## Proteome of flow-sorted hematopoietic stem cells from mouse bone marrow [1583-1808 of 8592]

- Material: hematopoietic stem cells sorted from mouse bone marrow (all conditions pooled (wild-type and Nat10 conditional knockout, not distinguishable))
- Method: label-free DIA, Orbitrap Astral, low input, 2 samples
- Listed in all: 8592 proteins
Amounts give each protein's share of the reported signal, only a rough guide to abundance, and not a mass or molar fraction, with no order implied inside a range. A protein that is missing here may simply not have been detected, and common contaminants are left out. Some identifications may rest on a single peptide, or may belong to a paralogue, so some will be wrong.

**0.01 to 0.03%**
- Abcc9 – ATP-binding cassette sub-family C member 9
- Abcf2 – ATP-binding cassette sub-family F member 2
- Acot13 – Acyl-coenzyme A thioesterase 13
- Acsl1 – Long-chain-fatty-acid--CoA ligase 1
- Actr10 – Actin-related protein 10
- Adpgk – ADP-dependent glucokinase
- Aff1 – AF4/FMR2 family member 1
- Agpat3 – 1-acyl-sn-glycerol-3-phosphate acyltransferase gamma
- Akr1e2 – 1,5-anhydro-D-fructose reductase
- Alpl – Alkaline phosphatase, tissue-nonspecific isozyme
- Amotl2 – Angiomotin-like protein 2
- Ampd2 – AMP deaminase 2
- Ankrd13a – Ankyrin repeat domain-containing protein 13A
- Ap3b1 – AP-3 complex subunit beta-1
- Arid1b – AT-rich interactive domain-containing protein 1B
- Atl1 – Atlastin-1
- Auh – Methylglutaconyl-CoA hydratase, mitochondrial
- Bcap29 – B-cell receptor-associated protein 29
- C3 – Complement C3
- Capn2 – Calpain-2 catalytic subunit
- Cd2ap – CD2-associated protein
- Cdc40 – Pre-mRNA-processing factor 17
- Cdkn2aip – CDKN2A-interacting protein
- Cenpa – Histone H3-like centromeric protein A
- Cggbp1 – CGG triplet repeat-binding protein 1
- Chp1 – Calcineurin B homologous protein 1
- Chtop – Chromatin target of PRMT1 protein
- Clasp2 – CLIP-associating protein 2
- Clpx – ATP-dependent clpX-like chaperone, mitochondrial
- Clu – Clusterin
- Cnot1 – CCR4-NOT transcription complex subunit 1
- Col5a1 – Collagen alpha-1(V) chain
- Crk – Adapter molecule crk
- Cryzl2 – Quinone oxidoreductase-like protein 2
- Csad – Cysteine sulfinic acid decarboxylase
- Csde1 – Cold shock domain-containing protein E1
- Cstf1 – Cleavage stimulation factor subunit 1
- Cstf3 – Cleavage stimulation factor subunit 3
- Ctnnb1 – Catenin beta-1
- Ctps2 – CTP synthase 2
- Ctr9 – RNA polymerase-associated protein CTR9 homolog
- Ctsh – Pro-cathepsin H
- Cul1 – Cullin-1
- Cul5 – Cullin-5
- Dbt – Lipoamide acyltransferase component of branched-chain alpha-keto acid dehydrogenase complex, mitochondrial
- Dctn1 – Dynactin subunit 1
- Ddrgk1 – DDRGK domain-containing protein 1
- Ddx56 – Probable ATP-dependent RNA helicase DDX56
- Denr – Density-regulated protein
- Dis3 – Exosome complex exonuclease RRP44
- Dlat – Dihydrolipoyllysine-residue acetyltransferase component of pyruvate dehydrogenase complex, mitochondrial
- Dmap1 – DNA methyltransferase 1-associated protein 1
- Dnajc11 – DnaJ homolog subfamily C member 11
- Drg2 – Developmentally-regulated GTP-binding protein 2
- Dusp3 – Dual specificity protein phosphatase 3
- Dut – Deoxyuridine 5'-triphosphate nucleotidohydrolase
- Ebna1bp2 – Probable rRNA-processing protein EBP2
- Ech1 – Delta(3,5)-Delta(2,4)-dienoyl-CoA isomerase, mitochondrial
- Ehd1 – EH domain-containing protein 1
- Eif4b – Eukaryotic translation initiation factor 4B
- Eif5 – Eukaryotic translation initiation factor 5
- Eif5b – Eukaryotic translation initiation factor 5B
- Elob – Elongin-B
- Eloc – Elongin-C
- Emc7 – Endoplasmic reticulum membrane protein complex subunit 7
- Emc8 – ER membrane protein complex subunit 8
- Emilin1 – EMILIN-1
- Epb41l2 – Band 4.1-like protein 2
- Erg – Transcriptional regulator ERG
- Esam – Endothelial cell-selective adhesion molecule
- Etv6 – Transcription factor ETV6
- Exosc4 – Exosome complex component RRP41
- Exosc8 – Exosome complex component RRP43
- Fbxo22 – F-box only protein 22
- Fcer1g – High affinity immunoglobulin epsilon receptor subunit gamma
- Fen1 – Flap endonuclease 1
- Fn1 – Fibronectin
- Fnbp1 – Formin-binding protein 1
- Fut11 – GDP-fucose protein O-fucosyltransferase 4
- Gaa – Lysosomal alpha-glucosidase
- Gba1 – Lysosomal acid glucosylceramidase
- Gbe1 – 1,4-alpha-glucan-branching enzyme
- Gbp7 – Guanylate-binding protein 7
- Git1 – ARF GTPase-activating protein GIT1
- Gm2a – Ganglioside GM2 activator
- Gmds – GDP-mannose 4,6 dehydratase
- Golga2 – Golgin subfamily A member 2
- Gpd1l – Glycerol-3-phosphate dehydrogenase 1-like protein
- Gtf2b – Transcription initiation factor IIB
- Gyg1 – Glycogenin-1
- Hpcal1 – Hippocalcin-like protein 1
- Hspa12b – Heat shock 70 kDa protein 12B
- Hspa13 – Heat shock 70 kDa protein 13
- Hspg2 – Basement membrane-specific heparan sulfate proteoglycan core protein
- Ilk – Scaffold protein ILK
- IntS13 – Integrator complex subunit 13
- Ints5 – Integrator complex subunit 5
- Ipo4 – Importin-4
- Ipo7 – Importin-7
- Isg15 – Ubiquitin-like protein ISG15
- Itga6 – Integrin alpha-6
- Itpr1 – Inositol 1,4,5-trisphosphate-gated calcium channel ITPR1
- Iws1 – Protein IWS1 homolog
- Jpt2 – Jupiter microtubule associated homolog 2
- Lamp1 – Lysosome-associated membrane glycoprotein 1
- Lamp2 – Lysosome-associated membrane glycoprotein 2
- Lamtor4 – Ragulator complex protein LAMTOR4
- Lancl1 – Glutathione S-transferase LANCL1
- Ldhb – L-lactate dehydrogenase B chain
- Lgals3bp – Galectin-3-binding protein
- Lyar – Cell growth-regulating nucleolar protein
- Macf1 – Microtubule-actin cross-linking factor 1, isoforms 1/2/3/4
- Man1a1 – Mannosyl-oligosaccharide 1,2-alpha-mannosidase IA
- Map4k4 – Mitogen-activated protein kinase kinase kinase kinase 4
- Mapk14 – Mitogen-activated protein kinase 14
- Mccc2 – Methylcrotonoyl-CoA carboxylase beta chain, mitochondrial
- Meaf6 – Chromatin modification-related protein MEAF6
- Mgat1 – Alpha-1,3-mannosyl-glycoprotein 2-beta-N-acetylglucosaminyltransferase
- Mif – Macrophage migration inhibitory factor
- Mpp1 – 55 kDa erythrocyte membrane protein
- Mprip – Myosin phosphatase Rho-interacting protein
- Mre11 – Double-strand break repair protein MRE11
- Mri1 – Methylthioribose-1-phosphate isomerase
- Msi2 – RNA-binding protein Musashi homolog 2
- Mvp – Major vault protein
- Mylk – Myosin light chain kinase, smooth muscle
- Nceh1 – Neutral cholesterol ester hydrolase 1
- Ndufa3 – NADH dehydrogenase [ubiquinone] 1 alpha subcomplex subunit 3
- Ndufb6 – NADH dehydrogenase [ubiquinone] 1 beta subcomplex subunit 6
- Nemp1 – Nuclear envelope integral membrane protein 1
- Nenf – Neudesin
- Nfs1 – Cysteine desulfurase
- Nipbl – Nipped-B-like protein
- Nme2 – Nucleoside diphosphate kinase B
- Noc2l – Nucleolar complex protein 2 homolog
- Npepl1 – Probable aminopeptidase NPEPL1
- Nt5c – 5'(3')-deoxyribonucleotidase, cytosolic type
- Nudcd2 – NudC domain-containing protein 2
- Nup107 – Nuclear pore complex protein Nup107
- Paf1 – RNA polymerase II-associated factor 1 homolog
- Paxbp1 – PAX3- and PAX7-binding protein 1
- Pdcd11 – Protein RRP5 homolog
- Pdia5 – Protein disulfide-isomerase A5
- Pdk1 – [Pyruvate dehydrogenase (acetyl-transferring)] kinase isozyme 1, mitochondrial
- Pdlim7 – PDZ and LIM domain protein 7
- Peak1 – Inactive tyrosine-protein kinase PEAK1
- Pes1 – Pescadillo homolog
- Pgp – Glycerol-3-phosphate phosphatase
- Pigk – GPI-anchor transamidase
- Pigt – GPI-anchor transamidase component PIGT
- Pigu – GPI-anchor transamidase component PIGU
- Pip4k2b – Phosphatidylinositol 5-phosphate 4-kinase type-2 beta
- Pmpca – Mitochondrial-processing peptidase subunit alpha
- Polr2e – DNA-directed RNA polymerases I, II, and III subunit RPABC1
- Ppp1r9b – Neurabin-2
- Ppp3ca – Protein phosphatase 3 catalytic subunit alpha
- Praf2 – PRA1 family protein 2
- Prkar1a – cAMP-dependent protein kinase type I-alpha regulatory subunit
- Prp4k – Serine/threonine-protein kinase PRP4 homolog
- Prpf38a – Pre-mRNA-splicing factor 38A
- Prpsap2 – Phosphoribosyl pyrophosphate synthase-associated protein 2
- Prrc2c – Protein PRRC2C
- Psph – Phosphoserine phosphatase
- Pus1 – Pseudouridylate synthase 1 homolog
- Q8VE95 – UPF0598 protein C8orf82 homolog
- Rab21 – Ras-related protein Rab-21
- Rab5a – Ras-related protein Rab-5A
- Rbm12 – RNA-binding protein 12
- Rfc3 – Replication factor C subunit 3
- Rft1 – Man(5)GlcNAc(2)-PP-dolichol translocation protein RFT1
- Rnf2 – E3 ubiquitin-protein ligase RING2
- Rpl36 – Large ribosomal subunit protein eL36
- Rsl24d1 – Probable ribosome biogenesis protein RLP24
- RTRAF – RNA transcription, translation and transport factor protein
- Saa3 – Serum amyloid A-3 protein
- Sart3 – Spliceosome associated factor 3, U4/U6 recycling protein
- Scaf8 – SR-related and CTD-associated factor 8
- Scfd1 – Sec1 family domain-containing protein 1
- Sec16a – Protein transport protein Sec16A
- Selenoh – Selenoprotein H
- Sephs1 – Selenide, water dikinase 1
- Skic8 – Superkiller complex protein 8
- Slc25a22 – Mitochondrial glutamate carrier 1
- Slc35b2 – Adenosine 3'-phospho 5'-phosphosulfate transporter 1
- Smarcd2 – SWI/SNF-related matrix-associated actin-dependent regulator of chromatin subfamily D member 2
- Smchd1 – Structural maintenance of chromosomes flexible hinge domain-containing protein 1
- Snrpe – Small nuclear ribonucleoprotein E
- Spta1 – Spectrin alpha chain, erythrocytic 1
- Ssbp2 – Single-stranded DNA-binding protein 2
- Stk4 – Serine/threonine-protein kinase 4
- Sts – Steryl-sulfatase
- Stx4 – Syntaxin-4
- Sun1 – SUN domain-containing protein 1
- Supt6h – Transcription elongation factor SPT6
- Svil – Supervillin
- Syk – Tyrosine-protein kinase SYK
- Tfpi – Tissue factor pathway inhibitor
- Thbd – Thrombomodulin
- Thoc5 – THO complex subunit 5 homolog
- Timm8a1 – Mitochondrial import inner membrane translocase subunit Tim8 A
- Timm8b – Mitochondrial import inner membrane translocase subunit Tim8 B
- Tiprl – TIP41-like protein
- Tmco1 – Calcium load-activated calcium channel
- Tmem123 – Porimin
- Tmem165 – Putative divalent cation/proton antiporter TMEM165
- Tmem258 – Dolichyl-diphosphooligosaccharide--protein glycosyltransferase subunit TMEM258
- Tra2a – Transformer-2 protein homolog alpha
- Trim25 – E3 ubiquitin/ISG15 ligase TRIM25
- Trir – Telomerase RNA component interacting RNase
- Tuba8 – Tubulin alpha-8 chain
- Uhrf1 – E3 ubiquitin-protein ligase UHRF1
- Uso1 – General vesicular transport factor p115
- Vav1 – Proto-oncogene vav
- Vti1b – Vesicle transport through interaction with t-SNAREs homolog 1B
- Was – Actin nucleation-promoting factor WAS
- Wdr3 – WD repeat-containing protein 3
- Wls – Protein wntless homolog
- Xab2 – Pre-mRNA-splicing factor SYF1
- Xpnpep1 – Xaa-Pro aminopeptidase 1
- Xpo7 – Exportin-7
- Xrcc5 – X-ray repair cross-complementing protein 5
- Yy1 – Transcriptional repressor protein YY1
- Zc3h18 – Zinc finger CCCH domain-containing protein 18
- Zcchc8 – Zinc finger CCHC domain-containing protein 8
- Zfr – Zinc finger RNA-binding protein
- Znf638 – Zinc finger protein 638